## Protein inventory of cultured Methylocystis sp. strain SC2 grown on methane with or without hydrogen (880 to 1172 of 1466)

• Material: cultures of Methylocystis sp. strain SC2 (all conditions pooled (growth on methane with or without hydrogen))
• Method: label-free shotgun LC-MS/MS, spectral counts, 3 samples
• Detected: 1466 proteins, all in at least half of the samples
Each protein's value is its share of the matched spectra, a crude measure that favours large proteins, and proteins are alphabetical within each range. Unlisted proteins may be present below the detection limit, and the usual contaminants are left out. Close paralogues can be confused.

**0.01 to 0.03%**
Gene	Description
A0A3G8M7K8	Quinoprotein dehydrogenase-associated SoxYZ-like carrier
addB	Double-strand break repair protein AddB
alr	Alanine racemase
argC	N-acetyl-gamma-glutamyl-phosphate reductase
atpF_1	ATP synthase subunit b
coaBC	Coenzyme A biosynthesis bifunctional protein CoaBC
cobO	Corrinoid adenosyltransferase
cobT	Cobaltochelatase subunit CobT
der	GTPase Der
dgt	Deoxyguanosinetriphosphate triphosphohydrolase-like protein
dksA	RNA polymerase-binding transcription factor DksA
dnaJ	Chaperone protein DnaJ
EHO51_00570	NADH-quinone oxidoreductase subunit J
EHO51_00690	Uncharacterized protein
EHO51_00695	Aminopeptidase P family protein
EHO51_00705	Double-GTPase 2 domain-containing protein
EHO51_00715	Uncharacterized protein
EHO51_01065	Uncharacterized protein
EHO51_01110	Guanylate cyclase
EHO51_01150	Uncharacterized protein
EHO51_01370	PBP1A family penicillin-binding protein
EHO51_01795	Histidine phosphotransferase
EHO51_01910	L,D-transpeptidase
EHO51_01975	Methane monooxygenase/ammonia monooxygenase subunit C
EHO51_02085	Efflux RND transporter periplasmic adaptor subunit
EHO51_02115	Bax inhibitor-1/YccA family protein
EHO51_02520	Pyridoxal phosphate homeostasis protein
EHO51_02700	Histone deacetylase family protein
EHO51_02730	Polysaccharide biosynthesis enzyme WcbI domain-containing protein
EHO51_03070	ABC transporter substrate-binding protein
EHO51_03075	TldD/PmbA family protein
EHO51_03080	TldD/PmbA family protein
EHO51_03115	DUF748 domain-containing protein
EHO51_03235	Alpha/beta hydrolase
EHO51_03370	RIP metalloprotease
EHO51_03960	Glutathione S-transferase family protein
EHO51_03990	Biopolymer transporter ExbD
EHO51_04200	Vitamin B12-dependent ribonucleotide reductase
EHO51_04395	Uncharacterized protein
EHO51_04485	Outer membrane protein assembly factor BamE
EHO51_04570	Peptidase P60
EHO51_04860	MBL fold metallo-hydrolase
EHO51_04890	Iron-sulfur cluster assembly scaffold protein
EHO51_05230	Acyl-CoA synthetase
EHO51_05475	DUF541 domain-containing protein
EHO51_05650	Glutathione-dependent formaldehyde dehydrogenase
EHO51_05695	Putrescine-binding periplasmic protein
EHO51_06160	Invasion associated locus B family protein
EHO51_06200	ChbG/HpnK family deacetylase
EHO51_06240	Pentapeptide repeat-containing protein
EHO51_06300	Universal stress protein
EHO51_06425	GDP-mannose pyrophosphatase
EHO51_06540	Serine hydrolase
EHO51_06575	histidine kinase
EHO51_06670	triacylglycerol lipase
EHO51_06725	DUF58 domain-containing protein
EHO51_06735	Glutamine amidotransferase domain-containing protein
EHO51_06910	histidine kinase
EHO51_06960	DNA polymerase III subunit alpha
EHO51_07100	L,D-transpeptidase
EHO51_07360	Metallophosphoesterase
EHO51_08565	Polyketide cyclase
EHO51_08770	Aminodeoxychorismate/anthranilate synthase component II
EHO51_08900	UPF0262 protein EHO51_08900
EHO51_09040	ATP-binding cassette domain-containing protein
EHO51_09120	ABC transporter substrate-binding protein
EHO51_09270	DUF3108 domain-containing protein
EHO51_09560	UPF0276 protein EHO51_09560
EHO51_09625	ATP phosphoribosyltransferase regulatory subunit
EHO51_09935	Enoyl-CoA hydratase domain-containing protein 3, mitochondrial
EHO51_09970	Fatty acid hydroxylase
EHO51_09985	EAL domain-containing protein
EHO51_10365	Uptake hydrogenase large subunit
EHO51_10530	Fur family transcriptional regulator
EHO51_10700	Uncharacterized protein
EHO51_11165	Glutamate dehydrogenase
EHO51_11175	3-hydroxyisobutyryl-CoA hydrolase
EHO51_11180	Acyl-CoA dehydrogenase
EHO51_11235	Glycoside hydrolase family 2
EHO51_11370	Cyclase family protein
EHO51_11570	Uncharacterized protein
EHO51_11920	ChbG/HpnK family deacetylase
EHO51_11945	Hemerythrin domain-containing protein
EHO51_11960	Pyruvoyl-dependent arginine decarboxylase AaxB
EHO51_12150	Class I SAM-dependent methyltransferase
EHO51_12310	Uncharacterized protein
EHO51_12475	Cation-transporting P-type ATPase
EHO51_12880	M3 family peptidase
EHO51_13470	CHAD domain-containing protein
EHO51_13505	NAD(P)/FAD-dependent oxidoreductase
EHO51_13585	2Fe-2S iron-sulfur cluster binding domain-containing protein
EHO51_13620	Efflux transporter outer membrane subunit
EHO51_13850	Cytochrome c
EHO51_13880	Response regulator
EHO51_14020	Thiamine phosphate synthase
EHO51_14110	Uracil-DNA glycosylase
EHO51_14270	Alpha/beta hydrolase
EHO51_14415	Transcriptional regulator
EHO51_14555	ParB/RepB/Spo0J family partition protein
EHO51_14645	peptidoglycan lytic exotransglycosylase
EHO51_14880	Penicillin-insensitive murein endopeptidase
EHO51_15405	M23ase beta-sheet core domain-containing protein
EHO51_15425	DsbE family thiol:disulfide interchange protein
EHO51_15615	Anti-sigma factor NepR domain-containing protein
EHO51_15975	Uncharacterized protein
EHO51_16390	L,D-transpeptidase
EHO51_16485	DNA-binding response regulator
EHO51_16580	SRPBCC domain-containing protein
EHO51_17265	histidine kinase
EHO51_17360	N-acetylmuramic acid 6-phosphate etherase
EHO51_17470	HupV protein
EHO51_17475	Uptake hydrogenase small subunit
EHO51_17870	MBL fold metallo-hydrolase
EHO51_18570	TolC family protein
EHO51_18580	Efflux RND transporter permease subunit
EHO51_19025	TolC family protein
EHO51_19395	ATP-binding protein
EHO51_20030	Zinc-finger domain-containing protein
era	GTPase Era
eutC	Ethanolamine ammonia-lyase small subunit
F7D13_00120	DUF2232 domain-containing protein
F7D13_00275	Molybdopterin adenylyltransferase
F7D13_00485	CCA tRNA nucleotidyltransferase
F7D13_00505	DUF4159 domain-containing protein
F7D13_00760	Amino acid ABC transporter substrate-binding protein
F7D13_00820	Cold-shock protein
F7D13_01205	Protein-L-isoaspartate O-methyltransferase
F7D13_01285	Sugar kinase
F7D13_01310	Secreted protein
F7D13_01490	2'-deoxycytidine 5'-triphosphate deaminase
F7D13_01670	Efflux pump membrane transporter
F7D13_01915	PRC-barrel domain containing protein
F7D13_01970	3-deoxy-D-manno-octulosonic acid transferase
F7D13_01985	Carbohydrate porin
F7D13_02045	Alkaline proteinase inhibitor/ Outer membrane lipoprotein Omp19 domain-containing protein
F7D13_02120	Deoxyribodipyrimidine photo-lyase
F7D13_02295	Cyclic nucleotide-binding domain-containing protein
F7D13_02365	NTE family protein rssA
F7D13_02580	HlyC/CorC family transporter
F7D13_02655	ABC transporter permease
F7D13_02800	SDR family NAD(P)-dependent oxidoreductase
F7D13_02850	thioredoxin-dependent peroxiredoxin
F7D13_02985	NADH:ubiquinone oxidoreductase subunit NDUFA12
F7D13_03570	prephenate dehydratase
F7D13_04515	Lactoylglutathione lyase
F7D13_04545	ATP-binding protein
F7D13_04580	DUF2252 domain-containing protein
F7D13_04585	Blue-light-activated histidine kinase
F7D13_04605	ABC transporter substrate-binding protein
F7D13_04900	MMPL family transporter
F7D13_05390	FAD-dependent oxidoreductase
F7D13_05395	Phosphotransferase
F7D13_05465	DUF883 family protein
F7D13_05590	DUF1254 domain-containing protein
F7D13_05840	Patatin-like phospholipase family protein
F7D13_06455	PAS domain-containing protein
F7D13_06630	Alpha/beta hydrolase
F7D13_07300	General stress protein
F7D13_08010	TonB-dependent receptor plug domain-containing protein
F7D13_08090	DUF58 domain-containing protein
F7D13_08140	DUF302 domain-containing protein
F7D13_08150	Alkene reductase
F7D13_08390	RNA polymerase sigma factor
F7D13_08475	ABC transporter ATP-binding protein
F7D13_08605	Alpha-1,4 glucan phosphorylase
F7D13_08635	Cupredoxin domain-containing protein
F7D13_08920	Helix-turn-helix transcriptional regulator
F7D13_09000	FHA domain-containing protein
F7D13_09020	Alpha/beta hydrolase
F7D13_09160	Efflux RND transporter periplasmic adaptor subunit
F7D13_09575	Anti-sigma factor NepR domain-containing protein
F7D13_09745	Crp/Fnr family transcriptional regulator
F7D13_09945	TlpA family protein disulfide reductase
F7D13_09980	M48 family metallopeptidase
F7D13_10140	histidine kinase
F7D13_10190	Hsp33 family molecular chaperone
F7D13_10310	NfeD-like C-terminal domain-containing protein
F7D13_10370	HlyD family efflux transporter periplasmic adaptor subunit
F7D13_10395	MCE family protein
F7D13_10685	Outer membrane protein beta-barrel domain-containing protein
F7D13_10960	Folate-binding protein YgfZ
F7D13_11210	YfhO family protein
F7D13_11275	histidine kinase
F7D13_11510	Uncharacterized protein
F7D13_12120	Urea ABC transporter substrate-binding protein
F7D13_12310	histidine kinase
F7D13_12440	Alpha-2-macroglobulin
F7D13_12600	Dihydropteroate synthase
F7D13_12615	4-(hydroxymethyl)-2-furancarboxaldehyde-phosphate synthase
F7D13_12695	FAD-dependent oxidoreductase
F7D13_12815	Methylcrotonoyl-CoA carboxylase
F7D13_12880	Fumarylacetoacetate hydrolase family protein
F7D13_13180	Alpha/beta fold hydrolase
F7D13_13405	DUF3772 domain-containing protein
F7D13_13755	DUF2628 domain-containing protein
F7D13_13875	FAD-binding protein
F7D13_14425	Glycosyltransferase
F7D13_14755	Pentapeptide repeat-containing protein
F7D13_14780	Uncharacterized protein
F7D13_14865	Glycerol-3-phosphate dehydrogenase
F7D13_14885	Alpha/beta hydrolase
F7D13_15055	N-acetyltransferase domain-containing protein
F7D13_15190	Zinc metalloprotease
F7D13_15440	chorismate mutase
F7D13_15590	Uncharacterized protein
F7D13_15760	Endonuclease/exonuclease/phosphatase family protein
F7D13_15795	Glycerol-3-phosphate dehydrogenase
F7D13_15800	DUF3501 family protein
F7D13_15900	Glutamate--cysteine ligase
F7D13_16125	M48 family metalloprotease
fabG	3-oxoacyl-[acyl-carrier-protein] reductase
fdhD	Sulfur carrier protein FdhD
folK	2-amino-4-hydroxy-6-hydroxymethyldihydropteridine pyrophosphokinase
ftsE	Cell division ATP-binding protein FtsE
gcvPA	Probable glycine dehydrogenase (decarboxylating) subunit 1
genX	EF-P lysine aminoacylase GenX
glgA	Glycogen synthase
glnE	Bifunctional glutamine synthetase adenylyltransferase/adenylyl-removing enzyme
glpX	Fructose-1,6-bisphosphatase
gpsA	Glycerol-3-phosphate dehydrogenase
gshB	Glutathione synthetase
gyrB_2	DNA gyrase subunit B
hemE	Uroporphyrinogen decarboxylase
hemN	Coproporphyrinogen-III oxidase
higA	Addiction module antidote protein, HigA family
hisA	1-(5-phosphoribosyl)-5-[(5-phosphoribosylamino)methylideneamino] imidazole-4-carboxamide isomerase
hisE	Phosphoribosyl-ATP pyrophosphatase
hisH	Imidazole glycerol phosphate synthase subunit HisH
hisS	Histidine--tRNA ligase
hppD	4-hydroxyphenylpyruvate dioxygenase
hrcA	Heat-inducible transcription repressor HrcA
ilvN	Acetolactate synthase small subunit
infA	Translation initiation factor IF-1
kdpB	Potassium-transporting ATPase ATP-binding subunit
kup	Probable potassium transport system protein Kup
ligA	DNA ligase
LMG27198_13500	RND transporter
LMG27198_16580	Cytochrome b
LMG27198_21340	Parvulin-like PPIase
LMG27198_31660	Aspartyl-tRNA amidotransferase subunit B
LMG27198_31880	Type II secretion system core protein G
LMG27198_34390	Cytochrome c oxidase subunit 3
LMG27198_39640	Activator of Hsp90 ATPase homologue 1/2-like C-terminal domain-containing protein
LMG27198_41390	AAA+ ATPase domain-containing protein
LMG27198_46160	VWFA domain-containing protein
lptA	Lipopolysaccharide transport periplasmic protein LptA
lpxB	Lipid-A-disaccharide synthase
lysA	Diaminopimelate decarboxylase
mbnA	Methanobactin
modA	Molybdate ABC transporter substrate-binding protein
modC	Molybdenum ABC transporter ATP-binding protein
murF	UDP-N-acetylmuramoyl-tripeptide--D-alanyl-D-alanine ligase
murG	UDP-N-acetylglucosamine--N-acetylmuramyl-(pentapeptide) pyrophosphoryl-undecaprenol N-acetylglucosamine transferase
nnrD	Bifunctional NAD(P)H-hydrate repair enzyme
nrdR	Transcriptional repressor NrdR
nuoE	NADH-quinone oxidoreductase subunit NuoE
nusB	Transcription antitermination protein NusB
panC	Pantothenate synthetase
pdxA	4-hydroxythreonine-4-phosphate dehydrogenase
pdxH	Pyridoxine/pyridoxamine 5'-phosphate oxidase
pdxJ	Pyridoxine 5'-phosphate synthase
pgi	Glucose-6-phosphate isomerase
ppa	Inorganic pyrophosphatase
ppk2	ADP/GDP-polyphosphate phosphotransferase
pqqB	Coenzyme PQQ synthesis protein B
prfB	Peptide chain release factor 2
proB	Glutamate 5-kinase
proC	Pyrroline-5-carboxylate reductase
purL	Phosphoribosylformylglycinamidine synthase subunit PurL
purN	Phosphoribosylglycinamide formyltransferase
pyrD	Dihydroorotate dehydrogenase (quinone)
pyrE	Orotate phosphoribosyltransferase
rbfA	Ribosome-binding factor A
recN	DNA repair protein RecN
recR	Recombination protein RecR
rfbD	dTDP-4-dehydrorhamnose reductase
ribB	3,4-dihydroxy-2-butanone 4-phosphate synthase
rimP	Ribosome maturation factor RimP
rplD	Large ribosomal subunit protein uL4
rplU	Large ribosomal subunit protein bL21
rpmC	Large ribosomal subunit protein uL29
rpmG	Large ribosomal subunit protein bL33
rpsI	Small ribosomal subunit protein uS9
rsfS	Ribosomal silencing factor RsfS
smc	Chromosome partition protein Smc
surE	5'-nucleotidase SurE
thpR	RNA 2',3'-cyclic phosphodiesterase
thrC	Threonine synthase
trpF	N-(5'-phosphoribosyl)anthranilate isomerase
truB	tRNA pseudouridine synthase B
trxB	Thioredoxin reductase
tsaB	tRNA (Adenosine(37)-N6)-threonylcarbamoyltransferase complex dimerization subunit type 1 TsaB
uvrB	UvrABC system protein B